Ociad2 (OCIA domain containing 2) in Rattus norvegicus

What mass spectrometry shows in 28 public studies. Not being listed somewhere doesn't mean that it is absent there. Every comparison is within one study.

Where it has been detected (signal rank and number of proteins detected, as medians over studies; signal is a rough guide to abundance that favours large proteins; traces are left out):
cerebral cortex  no. 570 of 3900 (1 study)
INS-1E cells  no. 980 of 10000 (1 study)
kidney tubules  no. 1400 of 5900 (1 study)
nucleus accumbens  no. 1500 of 5900 (2 studies, 1500 to 1600)
kidney  no. 1900 of 7600 (2 studies, 1800 to 2000)
neocortex  no. 1600 of 3300 (1 study)
frontal cortex  no. 2200 of 5800 (2 studies, 880 to 3600)
neurointermediate lobe of pituitary  no. 2600 of 7400 (2 studies, 2300 to 2900)
medial prefrontal cortex  no. 2200 of 4500 (1 study)
hippocampus  no. 2400 of 5200 (6 studies, 1800 to 3200)
liver  no. 2200 of 3900 (6 studies, 1300 to 3700)
medial amygdala  no. 2400 of 4500 (1 study)
glomerulus  no. 3000 of 6200 (1 study)
R28 cells  no. 2500 of 4200 (1 study)
cultured neuronal cells  no. 3200 of 6300 (1 study)
atrial cardiomyocytes  no. 3000 of 4400 (1 study)
INS-1 cells  no. 3400 of 5000 (1 study)

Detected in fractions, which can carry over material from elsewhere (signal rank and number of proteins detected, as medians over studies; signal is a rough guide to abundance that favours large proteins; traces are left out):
INS-1E cells, nucleus  no. 610 of 9300 (1 study)
INS-1E cells, membranes  no. 950 of 9300 (1 study)

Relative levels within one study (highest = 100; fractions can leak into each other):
fractions of INS-1E cells: nucleus 100, whole 36, membranes 35, cytoplasm 1

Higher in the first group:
angiotumoroid (tumor cells plus microvascular fragments) vs microvascular fragment spheroid, in angiotumoroids of primary rat breast tumor cells co-cultured with adipose-derived microvascular fragments in low-attachment culture vs spheroids of rat adipose-derived microvascular fragments grown in low-attachment culture: 1.7× (n=4)

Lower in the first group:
pregnancy (day 18 of gestation) vs non-pregnant, in liver of adult female Wistar rats: 1.8× (n=7)

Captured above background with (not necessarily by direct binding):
UV crosslinking vs no UV, after pacSph labelling, in streptavidin pull-downs of pacSph-labelled sphingolipid-protein complexes from Sgpl1-knockout rat Ins1E cells: 3× (n=4, technical repeats)

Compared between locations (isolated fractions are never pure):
cytoplasm vs total lysate, in Rattus norvegicus INS-1E cells: 51× lower (n=3)
nucleus vs total lysate, in Rattus norvegicus INS-1E cells: 2.6× higher (n=3)
tubules vs glomeruli, after ex vivo perifusion, in Rattus norvegicus: 4.6× higher (n=3)